Purkinje cell protein 2 (Pcp2), Rattus norvegicus

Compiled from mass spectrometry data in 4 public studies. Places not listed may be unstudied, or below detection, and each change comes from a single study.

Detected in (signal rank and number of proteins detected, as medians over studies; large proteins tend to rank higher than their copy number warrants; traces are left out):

cerebellar white matter | rank 30 of 4900 (1 study)
cerebellum molecular layer | rank 48 of 5100 (1 study)
brain | rank 780 of 3900 (3 studies, 390 to 790)